PARS2 (Prolyl-tRNA synthetase 2, mitochondrial), Chlorocebus sabaeus

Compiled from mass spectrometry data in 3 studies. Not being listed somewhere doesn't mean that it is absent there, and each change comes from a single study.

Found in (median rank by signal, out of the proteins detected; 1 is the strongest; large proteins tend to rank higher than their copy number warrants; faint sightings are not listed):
Vero E6 cells; rank 1700 of 4000 (1 study)
Vero E6 cells (Chlorocebus sabaeus with Severe acute respiratory syndrome coronavirus 2); rank 2500 of 4300 (2 studies, 2000 to 3000)
COS-7 cells; rank 3400 of 7900 (1 study)